**Drosophila melanogaster Elongin-B Elongin B [O44226]**

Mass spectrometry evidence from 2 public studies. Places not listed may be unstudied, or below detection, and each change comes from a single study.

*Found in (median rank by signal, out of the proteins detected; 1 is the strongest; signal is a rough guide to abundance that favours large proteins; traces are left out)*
- whole body: no. 1100 of 3100 (1 study)
- male accessory gland: no. 870 of 1500 (1 study)
- female reproductive tract: no. 1200 of 1700 (1 study)